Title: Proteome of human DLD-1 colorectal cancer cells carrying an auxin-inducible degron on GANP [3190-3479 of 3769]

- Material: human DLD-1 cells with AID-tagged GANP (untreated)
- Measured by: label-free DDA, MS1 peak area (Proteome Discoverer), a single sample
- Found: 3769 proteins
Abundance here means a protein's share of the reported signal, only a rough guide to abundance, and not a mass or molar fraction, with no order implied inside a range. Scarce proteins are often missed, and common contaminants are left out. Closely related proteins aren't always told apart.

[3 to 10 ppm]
- AACS Acetoacetyl-CoA synthetase [Q86V21]
- ABCB7 Iron-sulfur clusters transporter ABCB7, mitochondrial [O75027]
- ACTR5 Actin-related protein 5 [Q9H9F9]
- ACY1 Aminoacylase-1 [Q03154]
- ADI1 Acireductone dioxygenase [Q9BV57]
- AGRN Agrin [O00468]
- AKAP17A A-kinase anchor protein 17A [Q02040]
- AMACR Alpha-methylacyl-CoA racemase [Q9UHK6]
- ANAPC5 Anaphase-promoting complex subunit 5 [Q9UJX4]
- ANKLE2 Ankyrin repeat and LEM domain-containing protein 2 [Q86XL3]
- ANKMY2 Ankyrin repeat and MYND domain-containing protein 2 [Q8IV38]
- ANXA9 Annexin A9 [O76027]
- AP1S1 AP-1 complex subunit sigma-1A [P61966]
- APAF1 Apoptotic protease-activating factor 1 [O14727]
- ARFGAP1 ADP-ribosylation factor GTPase-activating protein 1 [Q8N6T3]
- ARHGAP17 Rho GTPase-activating protein 17 [Q68EM7]
- ARHGAP27 Rho GTPase-activating protein 27 [Q6ZUM4]
- ARHGAP35 Rho GTPase-activating protein 35 [Q9NRY4]
- ARIH1 E3 ubiquitin-protein ligase ARIH1 [Q9Y4X5]
- ARL6IP6 ADP-ribosylation factor-like protein 6-interacting protein 6 [Q8N6S5]
- ARMC10 Armadillo repeat-containing protein 10 [Q8N2F6]
- ASF1B Histone chaperone ASF1B [Q9NVP2]
- ATF7 Cyclic AMP-dependent transcription factor ATF-7 [P17544]
- ATP6V0A1 V-type proton ATPase 116 kDa subunit a 1 [Q93050]
- BABAM2 BRISC and BRCA1-A complex member 2 [Q9NXR7]
- BCAP29 B-cell receptor-associated protein 29 [Q9UHQ4]
- BMI1 Polycomb complex protein BMI-1 [P35226]
- BORCS6 BLOC-1-related complex subunit 6 [Q96GS4]
- C5orf22 UPF0489 protein C5orf22 [Q49AR2]
- C9orf78 Splicing factor C9orf78 [Q9NZ63]
- CAMLG Guided entry of tail-anchored proteins factor CAMLG [P49069]
- CANT1 Soluble calcium-activated nucleotidase 1 [Q8WVQ1]
- CAP2 Adenylyl cyclase-associated protein 2 [P40123]
- CAPG Macrophage-capping protein [P40121]
- CARS2 Probable cysteine--tRNA ligase, mitochondrial [Q9HA77]
- CASP6 Caspase-6 [P55212]
- CD180 CD180 antigen [Q99467]
- CENPK Centromere protein K [Q9BS16]
- CERT1 Ceramide transfer protein [Q9Y5P4]
- CHML Rab proteins geranylgeranyltransferase component A 2 [P26374]
- CHTF18 Chromosome transmission fidelity protein 18 homolog [Q8WVB6]
- CISD1 CDGSH iron-sulfur domain-containing protein 1 [Q9NZ45]
- CKMT1A Creatine kinase U-type, mitochondrial [P12532]
- CLCC1 Chloride channel CLIC-like protein 1 [Q96S66]
- CMTR1 Cap-specific mRNA (nucleoside-2'-O-)-methyltransferase 1 [Q8N1G2]
- CNNM3 Metal transporter CNNM3 [Q8NE01]
- CSNK1D Casein kinase I isoform delta [P48730]
- CSTF2T Cleavage stimulation factor subunit 2 tau variant [Q9H0L4]
- CTDSPL CTD small phosphatase-like protein [O15194]
- CTPS2 CTP synthase 2 [Q9NRF8]
- CTTNBP2NL CTTNBP2 N-terminal-like protein [Q9P2B4]
- CUL2 Cullin-2 [Q13617]
- DCBLD1 Discoidin, CUB and LCCL domain-containing protein 1 [Q8N8Z6]
- DDAH2 Putative hydrolase DDAH2 [O95865]
- DDX51 ATP-dependent RNA helicase DDX51 [Q8N8A6]
- DHRS7B Dehydrogenase/reductase SDR family member 7B [Q6IAN0]
- DHX38 Pre-mRNA-splicing factor ATP-dependent RNA helicase PRP16 [Q92620]
- DIS3L2 DIS3-like exonuclease 2 [Q8IYB7]
- DNMT1 DNA (cytosine-5)-methyltransferase 1 [P26358]
- DOCK7 Dedicator of cytokinesis protein 7 [Q96N67]
- DTD1 D-aminoacyl-tRNA deacylase 1 [Q8TEA8]
- DTX3L E3 ubiquitin-protein ligase DTX3L [Q8TDB6]
- ENDOG Endonuclease G, mitochondrial [Q14249]
- EOGT EGF domain-specific O-linked N-acetylglucosamine transferase [Q5NDL2]
- EPHA5 Ephrin type-A receptor 5 [P54756]
- ERAP1 Endoplasmic reticulum aminopeptidase 1 [Q9NZ08]
- ERCC6L DNA excision repair protein ERCC-6-like [Q2NKX8]
- EXD2 Exonuclease 3'-5' domain-containing protein 2 [Q9NVH0]
- EXOC2 Exocyst complex component 2 [Q96KP1]
- FAM114A1 Protein NOXP20 [Q8IWE2]
- FNBP4 Formin-binding protein 4 [Q8N3X1]
- FNDC3B Fibronectin type III domain-containing protein 3B [Q53EP0]
- GALK1 Galactokinase [P51570]
- GEMIN7 Gem-associated protein 7 [Q9H840]
- GNAQ Guanine nucleotide-binding protein G(q) subunit alpha [P50148]
- GNPAT Dihydroxyacetone phosphate acyltransferase [O15228]
- GOLIM4 Golgi integral membrane protein 4 [O00461]
- GPATCH4 G patch domain-containing protein 4 [Q5T3I0]
- GSTZ1 Maleylacetoacetate isomerase [O43708]
- HEBP2 Heme-binding protein 2 [Q9Y5Z4]
- HECTD3 E3 ubiquitin-protein ligase HECTD3 [Q5T447]
- HSD17B8 (3R)-3-hydroxyacyl-CoA dehydrogenase [Q92506]
- INPPL1 Phosphatidylinositol 3,4,5-trisphosphate 5-phosphatase 2 [O15357]
- ITPK1 Inositol-tetrakisphosphate 1-kinase [Q13572]
- KAT7 Histone acetyltransferase KAT7 [O95251]
- KEAP1 Kelch-like ECH-associated protein 1 [Q14145]
- KIF23 Kinesin-like protein KIF23 [Q02241]
- L1RE1 LINE-1 retrotransposable element ORF1 protein [Q9UN81]
- L2HGDH L-2-hydroxyglutarate dehydrogenase, mitochondrial [Q9H9P8]
- LACTB Serine beta-lactamase-like protein LACTB, mitochondrial [P83111]
- LCLAT1 Lysocardiolipin acyltransferase 1 [Q6UWP7]
- LEMD2 LEM domain-containing protein 2 [Q8NC56]
- LIMD1 LIM domain-containing protein 1 [Q9UGP4]
- LLGL1 Lethal(2) giant larvae protein homolog 1 [Q15334]
- LSM14A Protein LSM14 homolog A [Q8ND56]
- LTN1 E3 ubiquitin-protein ligase listerin [O94822]
- LYN Tyrosine-protein kinase Lyn [P07948]
- MAP3K20 Mitogen-activated protein kinase kinase kinase 20 [Q9NYL2]
- MAP4K4 Mitogen-activated protein kinase kinase kinase kinase 4 [O95819]
- MARS2 Methionine--tRNA ligase, mitochondrial [Q96GW9]
- MAX Protein max [P61244]
- MEAK7 MTOR-associated protein MEAK7 [Q6P9B6]
- MED14 Mediator of RNA polymerase II transcription subunit 14 [O60244]
- MED29 Mediator of RNA polymerase II transcription subunit 29 [Q9NX70]
- METTL15 12S rRNA N(4)-cytidine methyltransferase METTL15 [A6NJ78]
- MLST8 Target of rapamycin complex subunit LST8 [Q9BVC4]
- MMACHC Cyanocobalamin reductase / alkylcobalamin dealkylase [Q9Y4U1]
- MRPL52 Large ribosomal subunit protein mL52 [Q86TS9]
- MST1R Macrophage-stimulating protein receptor [Q04912]
- MT1X Metallothionein-1X [P80297]
- MTA3 Metastasis-associated protein MTA3 [Q9BTC8]
- MTFP1 Mitochondrial fission process protein 1 [Q9UDX5]
- MTMR1 Phosphatidylinositol-3-phosphate phosphatase MTMR1 [Q13613]
- MTR Methionine synthase [Q99707]
- MVB12A Multivesicular body subunit 12A [Q96EY5]
- MYO5B Unconventional myosin-Vb [Q9ULV0]
- NADK2 NAD kinase 2, mitochondrial [Q4G0N4]
- NAXD ATP-dependent (S)-NAD(P)H-hydrate dehydratase [Q8IW45]
- NDC80 Kinetochore protein NDC80 homolog [O14777]
- NEDD1 Protein NEDD1 [Q8NHV4]
- NELFA Negative elongation factor A [Q9H3P2]
- NFKBIE NF-kappa-B inhibitor epsilon [O00221]
- NFXL1 NF-X1-type zinc finger protein NFXL1 [Q6ZNB6]
- NISCH Nischarin [Q9Y2I1]
- NOL8 Nucleolar protein 8 [Q76FK4]
- NOP14 Nucleolar protein 14 [P78316]
- NOTCH2 Neurogenic locus notch homolog protein 2 [Q04721]
- NQO2 Ribosyldihydronicotinamide dehydrogenase [quinone] [P16083]
- NRAS GTPase NRas [P01111]
- OAS3 2'-5'-oligoadenylate synthase 3 [Q9Y6K5]
- OLR1 Oxidized low-density lipoprotein receptor 1 [P78380]
- OSBPL11 Oxysterol-binding protein-related protein 11 [Q9BXB4]
- OTUD4 OTU domain-containing protein 4 [Q01804]
- OXSM 3-oxoacyl-[acyl-carrier-protein] synthase, mitochondrial [Q9NWU1]
- P2RX4 P2X purinoceptor 4 [Q99571]
- PALLD Palladin [Q8WX93]
- PAXBP1 PAX3- and PAX7-binding protein 1 [Q9Y5B6]
- PCLAF PCNA-associated factor [Q15004]
- PCP4 Calmodulin regulator protein PCP4 [P48539]
- PIGS GPI-anchor transamidase component PIGS [Q96S52]
- PKN1 Serine/threonine-protein kinase N1 [Q16512]
- PNPLA6 Patatin-like phospholipase domain-containing protein 6 [Q8IY17]
- POLR1H DNA-directed RNA polymerase I subunit RPA12 [Q9P1U0]
- POMK Protein O-mannose kinase [Q9H5K3]
- PPOX Protoporphyrinogen oxidase [P50336]
- PRAG1 Inactive tyrosine-protein kinase PRAG1 [Q86YV5]
- PRCC Proline-rich protein PRCC [Q92733]
- PRKAG1 5'-AMP-activated protein kinase subunit gamma-1 [P54619]
- PRORP Mitochondrial ribonuclease P catalytic subunit [O15091]
- PROSER2 Proline and serine-rich protein 2 [Q86WR7]
- PRPF3 U4/U6 small nuclear ribonucleoprotein Prp3 [O43395]
- PRPSAP1 Phosphoribosyl pyrophosphate synthase-associated protein 1 [Q14558]
- PTPMT1 Phosphatidylglycerophosphatase and protein-tyrosine phosphatase 1 [Q8WUK0]
- PTPN2 Tyrosine-protein phosphatase non-receptor type 2 [P17706]
- PYURF Protein preY, mitochondrial [Q96I23]
- QSOX2 Sulfhydryl oxidase 2 [Q6ZRP7]
- RAD18 E3 ubiquitin-protein ligase RAD18 [Q9NS91]
- RALGAPB Ral GTPase-activating protein subunit beta [Q86X10]
- RANBP10 Ran-binding protein 10 [Q6VN20]
- RB1 Retinoblastoma-associated protein [P06400]
- RBM34 RNA-binding protein 34 [P42696]
- RBM42 RNA-binding protein 42 [Q9BTD8]
- REPIN1 DNA-binding protein REPIN1 [Q9BWE0]
- RIOK2 Serine/threonine-protein kinase RIO2 [Q9BVS4]
- RIOX1 Ribosomal oxygenase 1 [Q9H6W3]
- RNF214 RING finger protein 214 [Q8ND24]
- RNGTT mRNA-capping enzyme [O60942]
- RPL26L1 Ribosomal protein uL24-like [Q9UNX3]
- RPUSD2 Pseudouridylate synthase RPUSD2 [Q8IZ73]
- RRAS Ras-related protein R-Ras [P10301]
- SCAMP1 Secretory carrier-associated membrane protein 1 [O15126]
- SDE2 Splicing regulator SDE2 [Q6IQ49]
- SDHAF2 Succinate dehydrogenase assembly factor 2, mitochondrial [Q9NX18]
- SDR39U1 Epimerase family protein SDR39U1 [Q9NRG7]
- SENP3 Sentrin-specific protease 3 [Q9H4L4]
- SLAIN2 SLAIN motif-containing protein 2 [Q9P270]
- SLC29A1 Equilibrative nucleoside transporter 1 [Q99808]
- SNRPG Small nuclear ribonucleoprotein G [P62308]
- SNX4 Sorting nexin-4 [O95219]
- SORT1 Sortilin [Q99523]
- SP3 Transcription factor Sp3 [Q02447]
- SPAG5 Sperm-associated antigen 5 [Q96R06]
- SPECC1 Cytospin-B [Q5M775]
- SPG7 Mitochondrial inner membrane m-AAA protease component paraplegin [Q9UQ90]
- SPTB Spectrin beta chain, erythrocytic [P11277]
- SPTBN2 Spectrin beta chain, non-erythrocytic 2 [O15020]
- SREK1 Splicing regulatory glutamine/lysine-rich protein 1 [Q8WXA9]
- SRSF8 Serine/arginine-rich splicing factor 8 [Q9BRL6]
- STAG1 Cohesin subunit SA-1 [Q8WVM7]
- STK38 Serine/threonine-protein kinase 38 [Q15208]
- STRBP Spermatid perinuclear RNA-binding protein [Q96SI9]
- STRN4 Striatin-4 [Q9NRL3]
- STX18 Syntaxin-18 [Q9P2W9]
- SULT2B1 Sulfotransferase 2B1 [O00204]
- SURF1 Surfeit locus protein 1 [Q15526]
- SYK Tyrosine-protein kinase SYK [P43405]
- SYTL2 Synaptotagmin-like protein 2 [Q9HCH5]
- TACC2 Transforming acidic coiled-coil-containing protein 2 [O95359]
- TAF10 Transcription initiation factor TFIID subunit 10 [Q12962]
- TARBP2 RISC-loading complex subunit TARBP2 [Q15633]
- TASOR Protein TASOR [Q9UK61]
- TELO2 Telomere length regulation protein TEL2 homolog [Q9Y4R8]
- THBS1 Thrombospondin-1 [P07996]
- TIPIN TIMELESS-interacting protein [Q9BVW5]
- TLE3 Transducin-like enhancer protein 3 [Q04726]
- TMEM106B Transmembrane protein 106B [Q9NUM4]
- TMEM120A Transmembrane protein 120A [Q9BXJ8]
- TMT1A Thiol S-methyltransferase TMT1A [Q9H8H3]
- TNPO2 Transportin-2 [O14787]
- TOM1 Target of Myb1 membrane trafficking protein [O60784]
- TRAPPC13 Trafficking protein particle complex subunit 13 [A5PLN9]
- TREX1 Three-prime repair exonuclease 1 [Q9NSU2]
- TRIM4 E3 ubiquitin-protein ligase TRIM4 [Q9C037]
- TRIM56 E3 ubiquitin-protein ligase TRIM56 [Q9BRZ2]
- TRIOBP TRIO and F-actin-binding protein [Q9H2D6]
- TSPAN1 Tetraspanin-1 [O60635]
- TTC27 Tetratricopeptide repeat protein 27 [Q6P3X3]
- TTI1 TELO2-interacting protein 1 homolog [O43156]
- TYSND1 Peroxisomal leader peptide-processing protease [Q2T9J0]
- UAP1 UDP-N-acetylhexosamine pyrophosphorylase [Q16222]
- UBE2C Ubiquitin-conjugating enzyme E2 C [O00762]
- UBE3C Ubiquitin-protein ligase E3C [Q15386]
- UBR5 E3 ubiquitin-protein ligase UBR5 [O95071]
- UBXN6 UBX domain-containing protein 6 [Q9BZV1]
- UFSP2 Ufm1-specific protease 2 [Q9NUQ7]
- UNG Uracil-DNA glycosylase [P13051]
- UQCRFS1 Cytochrome b-c1 complex subunit Rieske, mitochondrial [P47985]
- USP4 Ubiquitin carboxyl-terminal hydrolase 4 [Q13107]
- UTP25 U3 small nucleolar RNA-associated protein 25 homolog [Q68CQ4]
- VAMP2 Vesicle-associated membrane protein 2 [P63027]
- VEZT Vezatin [Q9HBM0]
- VPS26C Vacuolar protein sorting-associated protein 26C [O14972]
- VPS36 Vacuolar protein-sorting-associated protein 36 [Q86VN1]
- VPS52 Vacuolar protein sorting-associated protein 52 homolog [Q8N1B4]
- WASL Actin nucleation-promoting factor WASL [O00401]
- WDR89 WD repeat-containing protein 89 [Q96FK6]
- XRCC4 DNA repair protein XRCC4 [Q13426]
- YIF1B Protein YIF1B [Q5BJH7]
- YIPF4 Protein YIPF4 [Q9BSR8]
- ZBTB7A Zinc finger and BTB domain-containing protein 7A [O95365]
- ZC3HC1 Zinc finger C3HC-type protein 1 [Q86WB0]
- ZFP91 E3 ubiquitin-protein ligase ZFP91 [Q96JP5]
- ZNF330 Zinc finger protein 330 [Q9Y3S2]
- ZNF593 Zinc finger protein 593 [O00488]

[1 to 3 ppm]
- ABHD16A Phosphatidylserine lipase ABHD16A [O95870]
- AFTPH Aftiphilin [Q6ULP2]
- ASCC3 Activating signal cointegrator 1 complex subunit 3 [Q8N3C0]
- CASP2 Caspase-2 [P42575]
- CDK5 Cyclin-dependent kinase 5 [Q00535]
- CYP20A1 Cytochrome P450 20A1 [Q6UW02]
- DCAF13 DDB1- and CUL4-associated factor 13 [Q9NV06]
- DERA Deoxyribose-phosphate aldolase [Q9Y315]
- ECSIT Evolutionarily conserved signaling intermediate in Toll pathway, mitochondrial [Q9BQ95]
- EIF1AY Eukaryotic translation initiation factor 1A, Y-chromosomal [O14602]
- EPN2 Epsin-2 [O95208]
- EPS8L1 Epidermal growth factor receptor kinase substrate 8-like protein 1 [Q8TE68]
- FANCD2 Fanconi anemia group D2 protein [Q9BXW9]
- FBXO7 F-box only protein 7 [Q9Y3I1]
- FCF1 rRNA-processing protein FCF1 homolog [Q9Y324]
- FLYWCH2 FLYWCH family member 2 [Q96CP2]
- IL6ST Interleukin-6 receptor subunit beta [P40189]
- IRF6 Interferon regulatory factor 6 [O14896]
- IVNS1ABP Influenza virus NS1A-binding protein [Q9Y6Y0]
- KIF1B Kinesin-like protein KIF1B [O60333]
- LGMN Legumain [Q99538]
- MAN1B1 Endoplasmic reticulum mannosyl-oligosaccharide 1,2-alpha-mannosidase [Q9UKM7]
- MAPRE2 Microtubule-associated protein RP/EB family member 2 [Q15555]
- MASTL Serine/threonine-protein kinase greatwall [Q96GX5]
- MTOR Serine/threonine-protein kinase mTOR [P42345]
- NBAS NBAS subunit of NRZ tethering complex [A2RRP1]
- NDFIP2 NEDD4 family-interacting protein 2 [Q9NV92]
- NECTIN2 Nectin-2 [Q92692]
- NFATC2IP NFATC2-interacting protein [Q8NCF5]
- OSBPL9 Oxysterol-binding protein-related protein 9 [Q96SU4]
- PPIE Peptidyl-prolyl cis-trans isomerase E [Q9UNP9]
- PRPF18 Pre-mRNA-splicing factor 18 [Q99633]
- PRRC2B Protein PRRC2B [Q5JSZ5]
- RBM26 RNA-binding protein 26 [Q5T8P6]
- RBM28 RNA-binding protein 28 [Q9NW13]
- RHPN2 Rhophilin-2 [Q8IUC4]
- SBNO1 Protein strawberry notch homolog 1 [A3KN83]
- STAMBPL1 AMSH-like protease [Q96FJ0]
- TBCD Tubulin-specific chaperone D [Q9BTW9]
- TSC22D2 TSC22 domain family protein 2 [O75157]
- TUBGCP3 Gamma-tubulin complex component 3 [Q96CW5]
- TXLNG Gamma-taxilin [Q9NUQ3]
- UBE2Q1 Ubiquitin-conjugating enzyme E2 Q1 [Q7Z7E8]
- VANGL1 Vang-like protein 1 [Q8TAA9]
- ZFYVE19 Abscission/NoCut checkpoint regulator [Q96K21]
- ZNF280C Zinc finger protein 280C [Q8ND82]